# NUFIP1 – FMR1-interacting protein NUFIP1, Homo sapiens

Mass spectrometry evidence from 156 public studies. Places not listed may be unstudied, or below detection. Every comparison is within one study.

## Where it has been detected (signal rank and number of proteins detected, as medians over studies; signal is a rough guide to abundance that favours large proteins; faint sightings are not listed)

- MFM223 and MDA-MB-231 cells  rank 2000 of 6900 (1 study)
- AMO-1 cells  rank 1500 of 2600 (1 study)
- HaCaT cells (Homo sapiens with Human alphaherpesvirus 1)  rank 2400 of 5800 (1 study)
- Flp-In T-REx 293 cells  rank 2900 of 8300 (1 study)
- OCI-Ly1 cells  rank 3000 of 7900 (1 study)
- K029A cells  rank 2900 of 6600 (1 study)
- SUM159PT cells  rank 3200 of 6800 (2 studies, 2500 to 4000)
- HaCaT cells  rank 3400 of 7100 (2 studies, 2400 to 4400)
- RC-K8 cells  rank 3800 of 7800 (1 study)
- mesenchymal stem cells  rank 3500 of 6800 (1 study)
- A375 cells  rank 3900 of 8000 (3 studies, 3800 to 4900)
- embryoid bodies  rank 4300 of 9500 (1 study)
- trophectoderm-like cells  rank 4100 of 8600 (1 study)
- HCT116 cells  rank 4100 of 8300 (7 studies, 2000 to 4900)
- HEK293T cells  rank 3800 of 7300 (9 studies, middle half 3400 to 4800)
- NALM-6 cells  rank 4100 of 8100 (1 study)
- Mast97 cells  rank 4300 of 8700 (1 study)
- lymphoma cell lines  rank 4500 of 9100 (1 study)
- 1321N1 cells  rank 5000 of 11000 (1 study)
- Hs 578T cells  rank 3600 of 5500 (1 study)
- MIA PaCa-2 cells  rank 4500 of 8600 (1 study)
- CD4+ T cells  rank 4300 of 7700 (1 study)
- MEL202 R625G-DEG cells  rank 4400 of 7900 (1 study)
- A431 cells  rank 4400 of 8000 (2 studies, 3300 to 5500)
- MDA-MB-468 cells  rank 5200 of 11000 (1 study)
- AML cells  rank 3800 of 5700 (1 study)
- melanoma cells  rank 4300 of 7400 (1 study)
- MAST109 cells  rank 4700 of 8700 (1 study)
- SK-MEL-147 cells  rank 4500 of 8000 (1 study)
- urothelial cells (Homo sapiens with BK polyomavirus)  rank 4400 of 7500 (1 study)
- lentoid bodies  rank 4800 of 8700 (1 study)
- MD55A3 cells  rank 4500 of 7700 (1 study)
- D283 Med cells  rank 5100 of 9600 (1 study)
- HEK293 cells  rank 4800 of 8400 (10 studies, middle half 3800 to 5300)
- HAP1 cells  rank 4500 of 7600 (5 studies, 2500 to 5700)
- urothelial cells  rank 4500 of 7500 (1 study)
- HT-1080 cells  rank 4800 of 8500 (2 studies, 4700 to 5000)
- OVCAR-8 cells  rank 4300 of 6600 (1 study)
- PLB-985 cells  rank 4100 of 5900 (1 study)
- induced pluripotent stem cells  rank 4700 of 7900 (9 studies, middle half 4600 to 5000)
- SNU-C5 cells (Homo sapiens with Escherichia coli)  rank 5100 of 9100 (1 study)
- SW480 cells  rank 4800 of 8200 (4 studies, 4300 to 5400)
- OV231 cells  rank 4600 of 7200 (1 study)
- renal proximal tubular epithelial cells (Homo sapiens with BK polyomavirus)  rank 4700 of 7500 (1 study)
- SNU-C5 cells  rank 4800 of 8000 (1 study)
- iPSC-derived cardiomyocytes  rank 5000 of 8500 (2 studies, 2800 to 7200)
- HepG2 cells  rank 4800 of 7900 (2 studies, 3800 to 5800)
- KCNR cells  rank 5100 of 8700 (1 study)
- hESC-derived organoids  rank 4600 of 7200 (1 study)
- SW1463 cells  rank 5100 of 8600 (1 study)
- A549-ACE2 cells  rank 4400 of 6300 (1 study)
- K562 cells  rank 5000 of 8100 (5 studies, 3800 to 5500)
- NCI-H1568 cells  rank 4700 of 7200 (1 study)
- U937 cells  rank 4800 of 7300 (1 study)
- Flp-In 293 cells  rank 4900 of 7700 (1 study)
- PANC-1 cells  rank 5000 of 7800 (1 study)
- SH-SY5Y cells  rank 5500 of 9400 (5 studies, 4400 to 6500)
- MCF-7 cells  rank 5100 of 8100 (6 studies, 3900 to 5800)
- renal proximal tubular epithelial cells  rank 4900 of 7500 (1 study)
- SW620 cells  rank 4900 of 7300 (2 studies, 4600 to 5300)
- LS180 cells  rank 6000 of 11000 (1 study)
- Huh7 cells  rank 5700 of 9800 (3 studies, 5100 to 6700)
- BE(2)-C cells  rank 5000 of 7400 (1 study)
- U2OS cells  rank 5200 of 7800 (2 studies)
- Jurkat cells  rank 5300 of 8100 (4 studies, 4600 to 6200)
- KYSE-270 cells  rank 5400 of 8300 (1 study)
- MV4-11 cells  rank 5100 of 7400 (1 study)
- BLM cells  rank 5300 of 7700 (1 study)
- 293T cells (Homo sapiens with Severe acute respiratory syndrome coronavirus 2)  rank 5300 of 7600 (1 study)
- 293T cells  rank 5300 of 7600 (1 study)
- embryonic stem cells  rank 5800 of 9000 (3 studies, 3600 to 6000)
- JJN-3 cells  rank 5600 of 8400 (1 study)
- prostate cancer cells  rank 6000 of 9600 (1 study)
- T-REx-293 cells  rank 5900 of 8900 (1 study)
- Merkel cell carcinoma xenograft tumor (Homo sapiens with Mus musculus)  rank 6500 of 11000 (1 study)
- DLD-1 cells  rank 6000 of 9300 (2 studies, 5900 to 6200)
- LP-1 cells  rank 5700 of 8100 (1 study)
- kidney tubular epithelial cells  rank 6000 of 9200 (1 study)
- HT-29 cells  rank 5800 of 8300 (2 studies, 5200 to 6400)
- SK-MEL-28 cells  rank 6700 of 11000 (1 study)
- A549 cells (Homo sapiens with Influenza A virus)  rank 6100 of 8800 (2 studies, 6000 to 6200)

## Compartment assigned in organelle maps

- nucleus  U2OS cells, NCI-H1568 cells, NCI-H1975 cells, NCI-H2009 cells, NCI-H727 cells, Flp-In 293 cells, HEK293 cells
- high-density nucleosol, including ribosome  HCC827 cells, MCF7 cells, NCI-H322 cells, U251 cells

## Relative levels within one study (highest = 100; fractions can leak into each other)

- TANOUE cells 100, MOLT-4 cells 65, A3 cells 63, HPB-ALL cells 62, down to COG-LL-355h cells 30

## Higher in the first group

- 22Rv1 prostate cancer cells vs benign RWPE-1 cells, both in MEM — human 22Rv1 prostate cancer cells vs human RWPE-1 benign prostate epithelial cells — 1.6× (n=3)
- EBV infection (2 days) vs uninfected — primary B cells isolated from human peripheral blood and cultured — 2.5× (n=3)
- EBV infection (4 days) vs uninfected — primary B cells isolated from human peripheral blood and cultured — 2.4× (n=3)
- EBV infection (7 days) vs uninfected — primary B cells isolated from human peripheral blood and cultured — 2× (n=3)
- EBV infection (14 days) vs uninfected — primary B cells isolated from human peripheral blood and cultured — 1.5× (n=3)
- MG132 vs DMSO in complete medium — human HEK293T cells — 1.6× (n=4)
- MLN4924 vs DMSO in complete medium — human HEK293T cells — 2× (n=4)
- MLN4924 vs DMSO in cysteine-free medium — human HEK293T cells — 1.8× (n=4)
- narciclasine (24 h) vs DMSO — human HMC3 microglial cells — 1.8× (n=3)
- Torin2 (24 h) vs DMSO — human HMC3 microglial cells — 1.6× (n=3)
- iPSC 201B7 vs parental dermal fibroblasts — human induced pluripotent stem cells 201B7 vs human dermal fibroblasts HDF1388 in culture — quantified only in iPSC (n=3)
- pitavastatin plus GGPP vs pitavastatin alone, in BRAF-inhibitor resistant cells — human K029A melanoma cells — 1.5× (n=3)

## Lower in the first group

- 6 Gy irradiation (48 h) vs untreated, in PBRM1 knockout cells — human 1BR3-hTERT immortalized fibroblasts — 2.5× (n=2)
- SARS-CoV-2 infection (24 h) vs uninfected — human A549-ACE2 cells — 1.4× (n=2)
- cortical organoids (IDMA medium) vs undifferentiated iPSCs — 10-week cortical organoids differentiated from human induced pluripotent stem cells vs human induced pluripotent stem cells (UCLiOO017-A-1 line) — quantified only in iPSC (n=3)
- Torin vs DMSO — cultured human cells (FamC set) — 1.5× (n=4)
- embryoid bodies vs iPSCs — embryoid bodies differentiated from human hi12 iPSCs vs human hi12 induced pluripotent stem cells — 1.4× (n=3)
- embryoid body differentiation vs undifferentiated stem cells — embryoid bodies differentiated from human H9 embryonic stem cells vs human H9 embryonic stem cells — 1.6× (n=3)
- embryoid body differentiation vs undifferentiated stem cells — embryoid bodies differentiated from human HS980 embryonic stem cells vs human HS980 embryonic stem cells — 2.3× (n=3)
- 5 µM FRB56 vs untreated — patient-derived GNS166 glioma stem cells cultured as adherent neural stem cell cultures — 1.6× (n=4)
- YRDC knockdown vs control knockdown, both in high threonine medium — human GSC456 glioblastoma stem cells — 1.4× (n=4)
- TM9SF2 knockdown vs non-targeting shRNA control — human H460 lung cancer cells — 1.5× (n=3)
- chloroquine vs untreated, both DDI2 knockout — human Hap1 cells — 1.5× (n=2)
- auxin-induced UPF1 depletion (18 h) vs DMSO — human HCT116 cells with auxin-inducible degron-tagged UPF1 — 1.5× (n=5)
- chronic heat stress 39 °C for 1 day vs 37 °C, Hsp90β knockout — human HEK293T cells — 1.8× (n=3)
- chronic heat stress 39 °C for 4 days vs 37 °C, Hsp90β knockout — human HEK293T cells — 1.6× (n=3)
- cysteine-free medium vs complete medium (24 h) — human HEK293T cells — 1.6× (n=4)
- RSL3 vs vehicle (DMSO) — human HT-1080 fibrosarcoma cells — 1.4× (n=3)
- PHD2 and GSTP1 double knockout vs control — human HT29 colorectal cancer cells — 1.6× (n=3)
- DMAG-17 (3 days) vs untreated — proliferative early-passage human IMR90 lung fibroblasts — 1.9× (n=3)
- serum starvation (0.01% FBS, 1 day) vs complete medium — proliferative early-passage human IMR90 lung fibroblasts — 2.2× (n=3)
- Ngn2-induced neurons (18 days) vs hiPSCs — human hiPSC-derived Ngn2-induced neurons vs human hiPSCs — 13× (n=2)
- day 1 vs day 0 of neuronal differentiation — H9 human embryonic stem cells differentiating into induced neurons by NGN2 induction — 1.5× (n=2)
- day 2 vs day 0 of neuronal differentiation — H9 human embryonic stem cells differentiating into induced neurons by NGN2 induction — 2.3× (n=2)
- day 4 vs day 0 of neuronal differentiation — H9 human embryonic stem cells differentiating into induced neurons by NGN2 induction — 2.4× (n=2)
- day 6 vs day 0 of neuronal differentiation — H9 human embryonic stem cells differentiating into induced neurons by NGN2 induction — 2.6× (n=2); this study has 3 more such comparisons
- day 7 of neuronal induction vs undifferentiated iPSCs — human iPSC-derived cells carrying doxycycline-inducible NGN2, cultured feeder-free — quantified only in iPSC (n=3)
- day 14 of neuronal induction vs undifferentiated iPSCs — human iPSC-derived cells carrying doxycycline-inducible NGN2, cultured feeder-free — quantified only in iPSC (n=3)
- day 60 vs day 5 of maturation, cTnC D65A mutant — human iPSC-derived cardiomyocytes — quantified only in D65A day 5 (n=3)
- day 3 of neuronal differentiation vs undifferentiated iPSCs — human KOLF2.1J iPSCs differentiated into neurons in culture — 4.9× (n=5)
- day 7 of neuronal differentiation vs undifferentiated iPSCs — human KOLF2.1J iPSCs differentiated into neurons in culture — 9.2× (n=5)
- day 14 of neuronal differentiation vs undifferentiated iPSCs — human KOLF2.1J iPSCs differentiated into neurons in culture — 7.8× (n=5)
- day 28 of neuronal differentiation vs undifferentiated iPSCs — human KOLF2.1J iPSCs differentiated into neurons in culture — quantified only in day 0 (n=5)
- pitavastatin (24 h) vs DMSO, in BRAF-inhibitor resistant cells — human K029A melanoma cells — 1.5× (n=3)
- compound T (48 h) vs DMSO — human LNCaP cells — 1.5× (n=3)
- STARD7 shRNA knockdown vs control shRNA — human MCF7 breast cancer cells — 2× (n=3)
- long-term estrogen-deprived (LTED) cells in their own estrogen-free medium vs parental cells in normal medium — human MCF7 breast cancer cells — 1.8× (n=3)
- long-term estrogen deprivation vs parental regular medium — human MCF7 breast cancer cells — 1.5× (n=3)
- palbociclib (7 days) vs DMSO, in serum-containing medium — human MDA-MB-231 breast cancer cells — 3.1× (n=2)
- palbociclib (7 days) vs DMSO, serum-free medium for the last 24 h — human MDA-MB-231 breast cancer cells — 2.1× (n=3)
- radioresistant vs parental (radiosensitive) — human MDA-MB-231 triple-negative breast cancer cells — 1.7× (n=3)
- IFN-γ (48 h) vs no IFN-γ, both with negative control siRNA — human NCI-H1944 lung adenocarcinoma cells — 1.6× (n=3)
- IFN-γ (48 h) vs no IFN-γ, both with PTP4A1 siRNA — human NCI-H1944 lung adenocarcinoma cells — 1.4× (n=3)
- RMC-7977 (168 h) vs DMSO — human PANC-1 pancreatic cancer cells — 1.7× (n=3)
- 5 uM brequinar (24 h) vs DMSO — human PaTu-8988T pancreatic cancer cells — 1.7× (n=3)
- PC3 prostate cancer cells vs benign RWPE-1 cells, both in MEM — human PC3 prostate cancer cells vs human RWPE-1 benign prostate epithelial cells — 1.7× (n=3)
- compound T (48 h) vs DMSO — human PC3 cells — 2.1× (n=3)
- day 3 vs day 0 of neuronal induction, 2D culture — human ReNcell neural stem cells differentiated into neurons — 3.4× (n=2)
- day 8 vs day 0 of neuronal induction, 2D culture — human ReNcell neural stem cells differentiated into neurons — 4× (n=2)
- day 18 vs day 0 of neuronal induction, 2D culture — human ReNcell neural stem cells differentiated into neurons — 2.9× (n=2)
- day 3 vs day 0 of neuronal induction, 3D culture — human ReNcell neural stem cells differentiated into neurons — 1.9× (n=2); this study has 2 more such comparisons
- CTCF degradation by IAA (48 h) vs untreated — human SEM B-cell acute lymphoblastic leukemia cells carrying an auxin-inducible degron on CTCF — 1.3× (n=3)
- differentiation for 10 days vs undifferentiated, wild type — human SH-SY5Y neuroblastoma cells — 1.8× (n=3)
- hypoxia vs normoxia, both at pH 7.4 — human SW1222 colorectal cancer cells — 2.5× (n=3)
- hypoxia vs normoxia, both at pH 6.4 — human SW1222 colorectal cancer cells — 3.7× (n=3)
- acidic pH 6.4 vs pH 7.4, both in hypoxia — human SW1222 colorectal cancer cells — 2.8× (n=3)
- SW620 vs SW480 cells — human SW620 colorectal adenocarcinoma cells vs human SW480 colorectal adenocarcinoma cells — 1.7× (n=3)
- 2% DMSO vs N2B27 medium without DMSO — human naive pluripotent stem cells differentiated in 2D culture toward trophectoderm — 1.6×
- temozolomide for 10 days vs untreated — human U251 glioblastoma cells under continuous temozolomide treatment — 1.5× (n=5)
- DON vs untreated — human U937 promonocytic cells — 1.4× (n=3)

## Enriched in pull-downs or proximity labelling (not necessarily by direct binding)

- BirA*-ARGLU1 pull-down vs BirA* alone, both vehicle-treated — BioID streptavidin pull-downs of BirA*-ARGLU1 from human Flp-In T-REx 293 cells vs streptavidin pull-downs of BirA* control from human Flp-In T-REx 293 cells — 23× (n=2)
- BirA*-GR pull-down vs BirA* alone, both with dexamethasone — BioID streptavidin pull-downs of BirA*-GR from human Flp-In T-REx 293 cells vs streptavidin pull-downs of BirA* control from human Flp-In T-REx 293 cells — quantified only in GR Dex (n=2)
- ADAR1 p110 wild-type bait vs GFP control bait, no interferon — tagged-bait pull-downs from human Flp-In T-REx 293 cells — quantified only in p110 WT untreated (n=3)
- ADAR1 p150 wild-type bait vs GFP control bait, no interferon — tagged-bait pull-downs from human Flp-In T-REx 293 cells — quantified only in p150 WT untreated (n=2)
- ADAR1 p110 wild-type bait vs GFP control bait, interferon treated — tagged-bait pull-downs from human Flp-In T-REx 293 cells — quantified only in p110 WT IFN (n=3)
- ADAR1 p150 wild-type bait vs GFP control bait, interferon treated — tagged-bait pull-downs from human Flp-In T-REx 293 cells — quantified only in p150 WT IFN (n=3)
- GSK3B pull-down vs mouse IgG, both DMSO 30 min — immunoprecipitates from human HCT116 cells — quantified only in GSK3B DMSO (n=4)
- full-length RNPS1-TurboID vs NLS-TurboID control — streptavidin pull-downs of biotinylated proteins from human HEK293 Flp-In T-REx cells expressing FLAG-TurboID constructs — quantified only in RNPS1 full-length (n=4)
- full-length RNPS1-UltraID vs NLS-UltraID control — streptavidin pull-downs of biotinylated proteins from human HEK293 Flp-In T-REx cells expressing Myc-UltraID constructs — quantified only in RNPS1 full-length (n=4)

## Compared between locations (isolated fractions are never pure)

- nucleus vs cytosol, resting cells — Homo sapiens CD4+ T cells — 2.8× higher (n=3)
- nuclear vs cytoplasmic fraction, mock-infected — Homo sapiens foreskin fibroblasts — quantified only in Nucleus mock (n=3)

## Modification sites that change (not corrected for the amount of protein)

- K277 acetylation (Q9UHK0): MS-275 (3 µM, 24 h) vs untreated — human HAP1 cells — 1.4× higher (n=3)
- S403 phosphorylation (Q9UHK0): MRTX1257 (24 h) vs DMSO — human MIA PaCa-2 pancreatic cancer cells — 1.6× lower (n=4)
- S403 phosphorylation (Q9UHK0): LB-100 (4 µM, 12 h) vs untreated — human SW-480 colorectal adenocarcinoma cells — 1.6× lower (n=4)
- S403 phosphorylation (Q9UHK0): MRTX1257 (72 h) vs DMSO — human SW837 colorectal cancer cells — 1.3× lower (n=4)
- S405 phosphorylation (Q9UHK0): 8 days vs 0 min of differentiation — human pluripotent stem cells differentiating into cerebral organoids — 1.4× lower (n=4)